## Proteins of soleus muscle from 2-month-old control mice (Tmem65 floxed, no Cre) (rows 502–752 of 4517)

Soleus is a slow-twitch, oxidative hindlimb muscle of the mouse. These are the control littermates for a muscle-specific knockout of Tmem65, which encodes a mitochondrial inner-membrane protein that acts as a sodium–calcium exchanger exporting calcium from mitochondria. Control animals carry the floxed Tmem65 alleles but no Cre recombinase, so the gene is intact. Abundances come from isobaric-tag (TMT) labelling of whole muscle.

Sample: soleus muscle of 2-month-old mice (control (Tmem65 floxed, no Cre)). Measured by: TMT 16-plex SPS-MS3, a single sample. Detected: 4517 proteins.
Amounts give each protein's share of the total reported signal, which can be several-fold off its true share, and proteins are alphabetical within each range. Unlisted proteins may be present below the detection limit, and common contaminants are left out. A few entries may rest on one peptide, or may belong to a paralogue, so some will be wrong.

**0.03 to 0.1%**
Acacb, Acetyl-CoA carboxylase 2 [E9Q4Z2]
Acad9, Complex I assembly factor ACAD9, mitochondrial [Q8JZN5]
Adh5, Alcohol dehydrogenase class-3 [P28474]
Adk, Adenosine kinase [P55264]
Agpat3, 1-acyl-sn-glycerol-3-phosphate acyltransferase gamma [Q9D517]
Ak3, GTP:AMP phosphotransferase AK3, mitochondrial [Q9WTP7]
Ank3, Ankyrin-3 [G5E8K5]
Anxa4, Annexin A4 [P97429]
Apoa4, Apolipoprotein A-IV [P06728]
Bcap31, B-cell receptor-associated protein 31 [Q61335]
Bcat2, Branched-chain-amino-acid aminotransferase, mitochondrial [O35855]
Bzw2, eIF5-mimic protein 1 [Q91VK1]
Capn3, Calpain-3 [Q64691]
Cct3, T-complex protein 1 subunit gamma [P80318]
Cct5, T-complex protein 1 subunit epsilon [P80316]
Cct6a, T-complex protein 1 subunit zeta [P80317]
Cdc42, Cell division control protein 42 homolog [P60766]
Cdv3, Protein CDV3 [Q4VAA2]
Ces1c, Carboxylesterase 1C [P23953]
Cilp2, Cartilage intermediate layer protein 2 [D3Z7H8]
Cluh, Clustered mitochondria protein homolog [Q5SW19]
Coro6, Coronin-6 [Q920M5]
Cse1l, Exportin-2 [Q9ERK4]
Ddx5, Probable ATP-dependent RNA helicase DDX5 [Q61656]
Diaph1, Protein diaphanous homolog 1 [O08808]
Dpp3, Dipeptidyl peptidase 3 [Q99KK7]
Dpysl2, Dihydropyrimidinase-related protein 2 [O08553]
Dysf, Dysferlin [Q9ESD7]
Eef1a1, Elongation factor 1-alpha 1 [P10126]
Eif3b, Eukaryotic translation initiation factor 3 subunit B [Q8JZQ9]
Fgb, Fibrinogen beta chain [Q8K0E8]
Fgg, Fibrinogen gamma chain [Q8VCM7]
Fundc2, FUN14 domain-containing protein 2 [Q9D6K8]
G3bp2, Ras GTPase-activating protein-binding protein 2 [P97379]
Gars1, Glycine--tRNA ligase [Q9CZD3]
Hint2, Adenosine 5'-monophosphoramidase HINT2 [Q9D0S9]
Hnrnpl, Heterogeneous nuclear ribonucleoprotein L [Q8R081]
Hnrnpm, Heterogeneous nuclear ribonucleoprotein M [Q9D0E1]
Hp1bp3, Heterochromatin protein 1-binding protein 3 [Q3TEA8]
Hsd17b4, Peroxisomal multifunctional enzyme type 2 [P51660]
Iars1, Isoleucine--tRNA ligase, cytoplasmic [Q8BU30]
Itga7, Integrin alpha-7 [Q61738]
Itgb1, Integrin beta-1 [P09055]
Kars1, Lysine--tRNA ligase [Q99MN1]
Kera, Keratocan [O35367]
Lama4, Laminin subunit alpha-4 [P97927]
Lasp1, LIM and SH3 domain protein 1 [Q61792]
Lmnb2, Lamin-B2 [P21619]
Map2k6, Dual specificity mitogen-activated protein kinase kinase 6 [P70236]
Map7d2, MAP7 domain-containing protein 2 [A2AG50]
Mapk12, Mitogen-activated protein kinase 12 [O08911]
Mbp, Myelin basic protein [P04370]
Mccc1, Methylcrotonoyl-CoA carboxylase subunit alpha, mitochondrial [Q99MR8]
Mcu, Calcium uniporter protein, mitochondrial [Q3UMR5]
Mpz, Myelin protein P0 [P27573]
Mtatp8, ATP synthase F(0) complex subunit 8 [P03930]
Mtco2, Cytochrome c oxidase subunit 2 [P00405]
Mylk2, Myosin light chain kinase 2, skeletal/cardiac muscle [Q8VCR8]
Naxe, NAD(P)H-hydrate epimerase [Q8K4Z3]
Oat, Ornithine aminotransferase, mitochondrial [P29758]
Pdia4, Protein disulfide-isomerase A4 [P08003]
Pdpr, Pyruvate dehydrogenase phosphatase regulatory subunit, mitochondrial [Q7TSQ8]
Pgd, 6-phosphogluconate dehydrogenase, decarboxylating [Q9DCD0]
Ppa2, Inorganic pyrophosphatase 2, mitochondrial [Q91VM9]
Ppib, Peptidyl-prolyl cis-trans isomerase B [P24369]
Ppm1b, Protein phosphatase 1B [P36993]
Prkar1a, cAMP-dependent protein kinase type I-alpha regulatory subunit [Q9DBC7]
Psma3, Proteasome subunit alpha type-3 [O70435]
Psma6, Proteasome subunit alpha type-6 [Q9QUM9]
Psmc4, 26S proteasome regulatory subunit 6B [P54775]
Psmc5, 26S proteasome regulatory subunit 8 [P62196]
Psmd14, 26S proteasome non-ATPase regulatory subunit 14 [O35593]
Psme1, Proteasome activator complex subunit 1 [P97371]
Pura, Transcriptional activator protein Pur-alpha [P42669]
Qdpr, Dihydropteridine reductase [Q8BVI4]
Rack1, Small ribosomal subunit protein RACK1 [P68040]
Ran, GTP-binding nuclear protein Ran [P62827]
Rars1, Arginine--tRNA ligase, cytoplasmic [Q9D0I9]
Rasal3, RAS protein activator like-3 [Q8C2K5]
Reep5, Receptor expression-enhancing protein 5 [Q60870]
Rnh1, Ribonuclease inhibitor [Q91VI7]
Rpl13, Large ribosomal subunit protein eL13 [P47963]
Rpl19, Large ribosomal subunit protein eL19 [P84099]
Rpl35a, Large ribosomal subunit protein eL33 [O55142]
Rps10, Small ribosomal subunit protein eS10 [P63325]
Rps23, Small ribosomal subunit protein uS12 [P62267]
Rps24, Small ribosomal subunit protein eS24 [P62849]
Rps6, Small ribosomal subunit protein eS6 [P62754]
RTRAF, RNA transcription, translation and transport factor protein [Q9CQE8]
S100a10, Protein S100-A10 [P08207]
Sdhc, Succinate dehydrogenase cytochrome b560 subunit, mitochondrial [Q9CZB0]
Sec23a, Protein transport protein Sec23A [Q01405]
Sepsecs, O-phosphoseryl-tRNA(Sec) selenium transferase [Q6P6M7]
Serpinb6, Serpin B6 [Q60854]
Sfpq, Splicing factor, proline- and glutamine-rich [Q8VIJ6]
Slc16a1, Monocarboxylate transporter 1 [P53986]
Slc25a5, ADP/ATP translocase 2 [P51881]
Slc4a1, Band 3 anion transport protein [P04919]
Spp2, Secreted phosphoprotein 24 [Q8K1I3]
Suclg2, Succinate--CoA ligase [GDP-forming] subunit beta, mitochondrial [Q9Z2I8]
Tagln2, Transgelin-2 [Q9WVA4]
Tcap, Telethonin [O70548]
Tcp1, T-complex protein 1 subunit alpha [P11983]
Tfam, Transcription factor A, mitochondrial [P40630]
Thop1, Thimet oligopeptidase [Q8C1A5]
Trap1, Heat shock protein 75 kDa, mitochondrial [Q9CQN1]
Ttr, Transthyretin [P07309]
Tuba8, Tubulin alpha-8 chain [Q9JJZ2]
Txlnb, Beta-taxilin [Q8VBT1]
Usp14, Ubiquitin carboxyl-terminal hydrolase 14 [Q9JMA1]

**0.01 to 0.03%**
Ablim2, Actin-binding LIM protein 2 [Q8BL65]
Acad8, Isobutyryl-CoA dehydrogenase, mitochondrial [Q9D7B6]
Acadsb, Short/branched chain specific acyl-CoA dehydrogenase, mitochondrial [Q9DBL1]
Acss1, Acetyl-coenzyme A synthetase 2-like, mitochondrial [Q99NB1]
Actr3, Actin-related protein 3 [Q99JY9]
Adam22, Disintegrin and metalloproteinase domain-containing protein 22 [Q9R1V6]
Adprhl1, Inactive ADP-ribosyltransferase ARH2 [Q8BGK2]
Arhgdia, Rho GDP-dissociation inhibitor 1 [Q99PT1]
Atad3a, ATPase family AAA domain-containing protein 3A [Q925I1]
Atp5mg, ATP synthase F(0) complex subunit g, mitochondrial [Q9CPQ8]
Atp5mj, ATP synthase F(0) complex subunit j, mitochondrial [P56379]
Atp5pf, ATP synthase peripheral stalk subunit F6, mitochondrial [P97450]
Auh, Methylglutaconyl-CoA hydratase, mitochondrial [Q9JLZ3]
Bag2, BAG family molecular chaperone regulator 2 [Q91YN9]
Blmh, Bleomycin hydrolase [Q8R016]
Blvrb, Flavin reductase (NADPH) [Q923D2]
Bola3, BolA-like protein 3 [Q8CEI1]
Bsg, Basigin [P18572]
Bub1, Mitotic checkpoint serine/threonine-protein kinase BUB1 [O08901]
Cacnb1, Voltage-dependent L-type calcium channel subunit beta-1 [Q8R3Z5]
Capn2, Calpain-2 catalytic subunit [O08529]
Cavin3, Caveolae-associated protein 3 [Q91VJ2]
Clu, Clusterin [Q06890]
Cmbl, Carboxymethylenebutenolidase homolog [Q8R1G2]
Col3a1, Collagen alpha-1(III) chain [P08121]
Coq5, 2-methoxy-6-polyprenyl-1,4-benzoquinol methylase, mitochondrial [Q9CXI0]
Crip1, Cysteine-rich protein 1 [P63254]
Cttn, Src substrate cortactin [Q60598]
Cul5, Cullin-5 [Q9D5V5]
Cyb5r3, NADH-cytochrome b5 reductase 3 [Q9DCN2]
Cycs, Cytochrome c, somatic [P62897]
Dctn2, Dynactin subunit 2 [Q99KJ8]
Ddt, D-dopachrome decarboxylase [O35215]
Dnajb5, DnaJ homolog subfamily B member 5 [O89114]
Dnajc11, DnaJ homolog subfamily C member 11 [Q5U458]
Dnpep, Aspartyl aminopeptidase [Q9Z2W0]
Dst, Dystonin [Q91ZU6]
Dync1i2, Cytoplasmic dynein 1 intermediate chain 2 [O88487]
Ecpas, Proteasome adapter and scaffold protein ECM29 [Q6PDI5]
Eea1, Early endosome antigen 1 [Q8BL66]
Ehbp1l1, EH domain-binding protein 1-like protein 1 [Q99MS7]
Eif2s1, Eukaryotic translation initiation factor 2 subunit 1 [Q6ZWX6]
Eif3c, Eukaryotic translation initiation factor 3 subunit C [Q8R1B4]
Elob, Elongin-B [P62869]
Epn2, Epsin-2 [Q8CHU3]
Fasn, Fatty acid synthase [P19096]
Fech, Ferrochelatase, mitochondrial [P22315]
Fermt2, Fermitin family homolog 2 [Q8CIB5]
Fyco1, FYVE and coiled-coil domain-containing protein 1 [Q8VDC1]
Gdi1, Rab GDP dissociation inhibitor alpha [P50396]
Glrx3, Glutaredoxin-3 [Q9CQM9]
Gpt, Alanine aminotransferase 1 [Q8QZR5]
Grb2, Growth factor receptor-bound protein 2 [Q60631]
Gstk1, Glutathione S-transferase kappa 1 [Q9DCM2]
H1-0, Histone H1.0 [P10922]
Hdgf, Hepatoma-derived growth factor [P51859]
Hint1, Adenosine 5'-monophosphoramidase HINT1 [P70349]
Hnrnpab, Heterogeneous nuclear ribonucleoprotein A/B [Q99020]
Hspb3, Heat shock protein beta-3 [Q9QZ57]
Hspb8, Heat shock protein beta-8 [Q9JK92]
Ilk, Scaffold protein ILK [O55222]
Inppl1, Phosphatidylinositol 3,4,5-trisphosphate 5-phosphatase 2 [Q6P549]
Jsrp1, Junctional sarcoplasmic reticulum protein 1 [Q3MI48]
Kif5b, Kinesin-1 heavy chain [Q61768]
Lap3, Cytosol aminopeptidase [Q9CPY7]
Lars1, Leucine--tRNA ligase, cytoplasmic [Q8BMJ2]
Limch1, LIM and calponin homology domains-containing protein 1 [Q3UH68]
Lmod2, Leiomodin-2 [Q3UHZ5]
Lta4h, Leukotriene A-4 hydrolase [P24527]
Lum, Lumican [P51885]
Matr3, Matrin-3 [Q8K310]
Mccc2, Methylcrotonoyl-CoA carboxylase beta chain, mitochondrial [Q3ULD5]
Mix23, Protein MIX23 [Q8R3Q6]
Mpc1, Mitochondrial pyruvate carrier 1 [P63030]
Mpst, 3-mercaptopyruvate sulfurtransferase [Q99J99]
Mrpl37, Large ribosomal subunit protein mL37 [Q921S7]
Mt-Cyb, Cytochrome b [P00158]
Mtarc2, Mitochondrial amidoxime reducing component 2 [Q922Q1]
Myh14, Myosin-14 [Q6URW6]
Myh7b, Myosin-7B [A2AQP0]
Ndufa3, NADH dehydrogenase [ubiquinone] 1 alpha subcomplex subunit 3 [Q9CQ91]
Ndufb8, NADH dehydrogenase [ubiquinone] 1 beta subcomplex subunit 8, mitochondrial [Q9D6J5]
Nedd4, E3 ubiquitin-protein ligase NEDD4 [P46935]
Nefm, Neurofilament medium polypeptide [P08553]
Nutf2, Nuclear transport factor 2 [P61971]
Pc, Pyruvate carboxylase, mitochondrial [Q05920]
Pccb, Propionyl-CoA carboxylase beta chain, mitochondrial [Q99MN9]
Pdk2, [Pyruvate dehydrogenase (acetyl-transferring)] kinase isozyme 2, mitochondrial [Q9JK42]
Phkb, Phosphorylase b kinase regulatory subunit beta [Q7TSH2]
Pitpna, Phosphatidylinositol transfer protein alpha isoform [P53810]
Plaa, Phospholipase A-2-activating protein [P27612]
Plg, Plasminogen [P20918]
Plpbp, Pyridoxal phosphate homeostasis protein [Q9Z2Y8]
Pls3, Plastin-3 [Q99K51]
Pmpca, Mitochondrial-processing peptidase subunit alpha [Q9DC61]
Ppid, Peptidyl-prolyl cis-trans isomerase D [Q9CR16]
Ppm1g, Protein phosphatase 1G [Q61074]
Ppp1r7, Protein phosphatase 1 regulatory subunit 7 [Q3UM45]
Prdx3, Thioredoxin-dependent peroxide reductase, mitochondrial [P20108]
Prx, Periaxin [O55103]
Psmb5, Proteasome subunit beta type-5 [O55234]
Psmd11, 26S proteasome non-ATPase regulatory subunit 11 [Q8BG32]
Psmd12, 26S proteasome non-ATPase regulatory subunit 12 [Q9D8W5]
Psmd4, 26S proteasome non-ATPase regulatory subunit 4 [O35226]
Psmd6, 26S proteasome non-ATPase regulatory subunit 6 [Q99JI4]
Ptpn11, Tyrosine-protein phosphatase non-receptor type 11 [P35235]
Qars1, Glutamine--tRNA ligase [Q8BML9]
Rab18, Ras-related protein Rab-18 [P35293]
Rab7a, Ras-related protein Rab-7a [P51150]
Rmdn1, Regulator of microtubule dynamics protein 1 [Q9DCV4]
Rpl10a, Large ribosomal subunit protein uL1 [P53026]
Rpl13a, Large ribosomal subunit protein uL13 [P19253]
Rpl21, Large ribosomal subunit protein eL21 [O09167]
Rpl27, Large ribosomal subunit protein eL27 [P61358]
Rpl31, Large ribosomal subunit protein eL31 [P62900]
Rplp2, Large ribosomal subunit protein P2 [P99027]
Rps12, Small ribosomal subunit protein eS12 [P63323]
Rps13, Small ribosomal subunit protein uS15 [P62301]
Rps7, Small ribosomal subunit protein eS7 [P62082]
Rps9, Small ribosomal subunit protein uS4 [Q6ZWN5]
Sacm1l, Phosphatidylinositol-3-phosphatase SAC1 [Q9EP69]
Sar1b, Small COPII coat GTPase SAR1B [Q9CQC9]
Sbk2, Serine/threonine-protein kinase SBK2 [P0C5K1]
Serpina3k, Serine protease inhibitor A3K [P07759]
Sh3bgr, SH3 domain-binding glutamic acid-rich protein [Q9WUZ7]
Slit2, Slit homolog 2 protein [Q9R1B9]
Smpx, Small muscular protein [Q9DC77]
Sorbs1, Sorbin and SH3 domain-containing protein 1 [Q62417]
Spryd4, SPRY domain-containing protein 4 [Q91WK1]
Spta1, Spectrin alpha chain, erythrocytic 1 [P08032]
Syncrip, Heterogeneous nuclear ribonucleoprotein Q [Q7TMK9]
Tgfbi, Transforming growth factor-beta-induced protein ig-h3 [P82198]
Timm44, Mitochondrial import inner membrane translocase subunit TIM44 [O35857]
Tpm4, Tropomyosin alpha-4 chain [Q6IRU2]
Txnrd1, Thioredoxin reductase 1, cytoplasmic [Q9JMH6]
Uchl1, Ubiquitin carboxyl-terminal hydrolase isozyme L1 [Q9R0P9]
Usp5, Ubiquitin carboxyl-terminal hydrolase 5 [P56399]
Vwa5a, von Willebrand factor A domain-containing protein 5A [Q99KC8]
Wars1, Tryptophan--tRNA ligase, cytoplasmic [P32921]
Xpnpep1, Xaa-Pro aminopeptidase 1 [Q6P1B1]
Xpo1, Exportin-1 [Q6P5F9]